## Tm9sf4, Transmembrane 9 superfamily member 4 in Mus musculus [Q8BH24] (entries 1 to 183 of 367)

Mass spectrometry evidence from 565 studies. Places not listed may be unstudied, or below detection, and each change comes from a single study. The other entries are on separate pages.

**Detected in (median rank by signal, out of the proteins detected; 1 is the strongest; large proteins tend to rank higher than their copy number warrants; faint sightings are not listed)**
colon epithelium (Mus musculus with Citrobacter rodentium): #260 of 6300 (1 study)
immortalized macrophages: #320 of 4900 (1 study)
large intestine: #440 of 7300 (1 study)
hepatoma cells: #500 of 8600 (1 study)
intestinal epithelial cells: #500 of 7300 (1 study)
forebrain excitatory neurons: #430 of 4700 (1 study)
distal colon: #560 of 6000 (1 study)
proximal colon: #620 of 5900 (1 study)
pancreatic islets: #620 of 5500 (7 studies, 330 to 1600)
colon epithelial cells: #620 of 4700 (5 studies, 290 to 2400)
intestinal crypt (Paneth cell-enriched): #290 of 1000 (1 study)
small intestine epithelium: #620 of 4200 (2 studies, 580 to 650)
intestinal villus: #300 of 1000 (1 study)
colon (Mus musculus with Citrobacter rodentium): #700 of 4700 (1 study)
sublingual gland: #670 of 3900 (1 study)
cardiac outflow tract: #900 of 6200 (1 study)
tendon: #590 of 2300 (1 study)
gastric epithelial cells: #820 of 4400 (1 study)
pancreas: #1000 of 7000 (3 studies, 940 to 1200)
MEF cells: #930 of 5100 (1 study)
small cell lung cancer cells: #980 of 5700 (1 study)
EpH4 cells: #560 of 1800 (1 study)
submandibular gland: #830 of 3900 (1 study)
colon: #810 of 3400 (11 studies, middle half 700 to 1100)
cancer-associated fibroblasts: #1000 of 5500 (1 study)
hippocampal neurons: #1200 of 7300 (2 studies, 1100 to 1300)
J774A.1 cells: #1100 of 5900 (1 study)
jejunum: #1000 of 5400 (3 studies, 900 to 1300)
intestinal smooth muscle: #440 of 960 (1 study)
gonadal white adipocytes: #1300 of 7600 (1 study)
MIN6 cells: #1300 of 8300 (1 study)
oocytes: #810 of 2800 (6 studies, 370 to 1100)
stomach: #1300 of 7700 (3 studies, 960 to 1500)
2-cell embryo: #730 of 2200 (1 study)
spinal cord macrophages: #1400 of 8400 (1 study)
KP-1 cells: #930 of 3600 (1 study)
GT1-7 cells: #950 of 3700 (1 study)
MII oocytes: #1100 of 5200 (3 studies, 980 to 1700)
ileum: #1300 of 6100 (1 study)
colon enterocytes: #620 of 1500 (1 study)
mini-oocytes: #1300 of 6000 (1 study)
calvarial osteoblasts: #1100 of 4800 (1 study)
primary neurons: #1600 of 9200 (1 study)
spinal cord stem cell cultures: #1200 of 4900 (1 study)
Neuro-2a cells: #1200 of 5200 (4 studies, 200 to 1500)
lymph node fibroblastic reticular cells: #910 of 2800 (1 study)
pericytes: #1200 of 5000 (1 study)
embryonic fibroblasts: #1300 of 5700 (22 studies, middle half 1100 to 2000)
gonadal adipose tissue: #1400 of 6400 (1 study)
inhibitory forebrain neurons: #1100 of 3800 (1 study)
late 2-cell embryo: #1300 of 5200 (2 studies, 1000 to 1600)
B16 cells: #1400 of 5600 (1 study)
Hepa 1-6 cells: #1500 of 6100 (2 studies, 1400 to 1500)
hematopoietic progenitor cells: #1500 of 6600 (1 study)
adipose tissue: #1500 of 6500 (1 study)
intestinal organoids: #1300 of 4600 (3 studies, 920 to 1500)
spermatogonia: #1500 of 5900 (2 studies, 1100 to 1800)
KPK cells: #1100 of 3700 (1 study)
bone marrow: #1700 of 7600 (2 studies, 1300 to 2000)
hepatocytes: #1600 of 6600 (3 studies, 1100 to 2400)
pulmonary artery smooth muscle cells: #900 of 2200 (1 study)
cortical cultures (Mus musculus with Human alphaherpesvirus 1): #1200 of 4100 (1 study)
cortical astrocytes: #1600 of 6500 (1 study)
round spermatids: #1500 of 6100 (2 studies, 1300 to 1700)
posterior presomitic mesoderm: #1700 of 7400 (1 study)
late 1-cell embryo: #1400 of 5200 (2 studies, 1000 to 1800)
fibroblasts: #1600 of 6400 (2 studies, 1300 to 1800)
4-cell embryo: #1200 of 3600 (2 studies, 820 to 1500)
8-cell embryo: #1200 of 3900 (2 studies, 850 to 1600)
1-cell embryo: #980 of 2500 (1 study)
intestine: #1500 of 6000 (4 studies, 1400 to 2000)
neuroblastoma tumor: #1800 of 8200 (2 studies, 1400 to 2200)
anterior presomitic mesoderm: #1700 of 7500 (1 study)
dorsal root ganglion: #1800 of 7900 (3 studies, 1200 to 1800)
colon absorptive progenitor cells: #810 of 1600 (1 study)
colon secretory progenitor cells: #670 of 1100 (1 study)
back skin dermis: #870 of 1900 (1 study)
full-grown oocytes: #1200 of 3800 (2 studies, 1100 to 1400)
skin: #1500 of 5400 (2 studies, 1400 to 1500)
cortical cultures: #1300 of 4200 (1 study)
MPC3 cells: #1000 of 2500 (1 study)
cultured microglia: #1700 of 7000 (1 study)
sperm: #1300 of 4200 (3 studies, 500 to 2500)
bone marrow-derived dendritic cells (Mus musculus with Murine coronavirus): #1000 of 2600 (1 study)
saliva: #1100 of 2700 (1 study)
BV-2 cells: #1600 of 6100 (4 studies, 1200 to 2600)
oocytes and preimplantation embryos: #1100 of 2600 (1 study)
ovary: #1700 of 6900 (2 studies, 1300 to 2100)
pancreatic cancer cells: #1700 of 7100 (1 study)
preosteoclasts: #1500 of 5600 (1 study)
peritoneal macrophages: #1700 of 6800 (1 study)
RAW264.7 cells: #1500 of 5300 (3 studies, 1500 to 1600)
fetal liver HSPCs: #1300 of 3800 (1 study)
Paneth cells (Mus musculus with Salmonella enterica): #1400 of 4600 (1 study)
pancreatic epithelial cells: #1600 of 5400 (1 study)
kidney glomerulus: #2000 of 8800 (1 study)
tenocytes: #1700 of 6200 (1 study)
testis: #1700 of 5900 (7 studies, 600 to 2100)
morula: #1400 of 4300 (2 studies, 1200 to 1600)
somites: #1900 of 7500 (1 study)
N9 microglia: #1700 of 6300 (1 study)
podocytes: #1600 of 5500 (2 studies, 880 to 2400)
BMA3.1A7 cells: #1600 of 5500 (1 study)
Paneth cells: #1500 of 4600 (1 study)
macrophages: #1600 of 5500 (2 studies, 830 to 2500)
subcutaneous white adipose tissue: #1800 of 6100 (3 studies, 1500 to 2200)
brain endothelial cells: #1500 of 4300 (5 studies, 1100 to 2300)
skin fibroblasts: #1600 of 5400 (1 study)
spermatocytes: #1900 of 7000 (1 study)
NIH-3T3 cells: #1600 of 5300 (6 studies, 870 to 2900)
bone marrow-derived macrophages: #1500 of 4300 (12 studies, middle half 1100 to 1800)
mIMCD3 cells: #1700 of 5400 (1 study)
MutuDC cells: #1800 of 6400 (1 study)
Purkinje cells: #1200 of 2600 (1 study)
primary myoblasts: #1600 of 5000 (2 studies, 1300 to 2000)
bEnd.3 cells: #1700 of 5300 (2 studies, 1400 to 2000)
C2C12 cells: #1800 of 6100 (2 studies, 1700 to 1900)
AML12 cells: #1800 of 5800 (2 studies, 1500 to 2000)
cortical neurons (Mus musculus with West Nile virus): #1600 of 4800 (1 study)
cornea: #780 of 1100 (1 study)
γδT17 cells: #1800 of 6100 (1 study)
tail tendon: #1100 of 2300 (1 study)
lung tumor: #1700 of 5500 (1 study)
paw skin: #1900 of 6900 (2 studies, 1400 to 2500)
Y1 cells: #1400 of 3400 (1 study)
glomerular endothelial cells: #1500 of 4000 (1 study)
visceral adipose tissue: #1900 of 6400 (2 studies, 1700 to 2100)
activated CD4+ T cells: #1600 of 4600 (2 studies, 1300 to 1900)
C2C12 myotubes: #1500 of 3700 (4 studies, 1200 to 2100)
NSC-34 cells: #1900 of 6300 (1 study)
IMG microglial cells: #2100 of 7700 (2 studies)
cortical neurons: #1700 of 5200 (8 studies, middle half 1500 to 2100)
Hoxb8 progenitor cells: #1700 of 4800 (1 study)
primary hepatocytes: #1700 of 4900 (2 studies, 1100 to 2300)
alveolar macrophages: #1600 of 4000 (1 study)
cytotoxic T cells: #2000 of 6600 (5 studies, 1500 to 2500)
embryo: #1800 of 5400 (2 studies, 1700 to 1900)
neocortex: #1800 of 5100 (1 study)
glomerulus: #1600 of 4100 (4 studies, 1300 to 2200)
mixed forebrain culture: #1500 of 3300 (1 study)
gastruloids: #1800 of 5000 (1 study)
cultured hippocampal neurons: #1700 of 4400 (1 study)
splenic red pulp macrophages: #2100 of 6400 (1 study)
natural killer cells: #1700 of 4600 (2 studies, 1300 to 2200)
nucleus pulposus: #1700 of 4300 (1 study)
brainstem: #1800 of 5000 (2 studies, 860 to 2800)
alveolar type 2 cells: #1600 of 3700 (1 study)
small intestine: #2000 of 6000 (2 studies, 1400 to 2700)
brown adipose tissue: #1900 of 5300 (7 studies, 490 to 2800)
liver: #1900 of 5200 (74 studies, middle half 1500 to 2200)
thymus: #2400 of 7800 (3 studies, 2200 to 3000)
embryo head: #2300 of 7400 (1 study)
superior mesenteric artery: #1300 of 2400 (1 study)
kidney: #2000 of 5700 (21 studies, middle half 1600 to 2300)
epididymal white adipose tissue: #2000 of 5500 (4 studies, 1500 to 3200)
subcutaneous adipose tissue: #2100 of 6200 (2 studies, 1700 to 2500)
muscle stem cells: #2100 of 5900 (2 studies, 1900 to 2200)
lung: #2000 of 5800 (17 studies, middle half 1600 to 2300)
lymph node T cells: #2300 of 7000 (1 study)
skeletal muscle: #2400 of 7500 (2 studies, 2100 to 2700)
lens: #1500 of 3100 (2 studies, 1500 to 1600)
ear dermis: #1200 of 2000 (1 study)
microglia: #2100 of 5600 (10 studies, middle half 1500 to 2500)
cecum: #1800 of 4200 (1 study)
bone marrow-derived macrophages (Mus musculus with Mycobacterium avium): #1300 of 2100 (1 study)
neural stem cells: #1800 of 4000 (3 studies, 1400 to 1800)
sciatic nerve: #2300 of 6700 (4 studies, 1500 to 3500)
lung fibroblasts: #2400 of 7100 (1 study)
spinal cord neural stem cells: #2000 of 5400 (1 study)
Hoxb8-derived macrophages: #2000 of 5100 (2 studies, 1500 to 2600)
cortico-hippocampal neurons: #1700 of 3800 (1 study)
spleen: #2400 of 7000 (10 studies, middle half 2200 to 2600)
LLC cells: #2100 of 5500 (1 study)
prostate: #1600 of 3100 (2 studies, 1400 to 1700)
Hoxb8-derived neutrophils: #1800 of 3900 (1 study)
bone marrow-derived dendritic cells: #1500 of 2900 (2 studies, 1200 to 1900)
mesangial cells: #1700 of 3500 (1 study)
lineage-negative bone marrow cells: #1800 of 4000 (1 study)
cortex: #2400 of 6700 (1 study)
astrocytes: #2400 of 6800 (2 studies, 2100 to 2700)
blastocyst: #2100 of 5100 (2 studies, 1600 to 2600)
liver endothelial cells: #1900 of 4100 (1 study)
cardiomyocytes: #2200 of 5800 (2 studies, 2000 to 2500)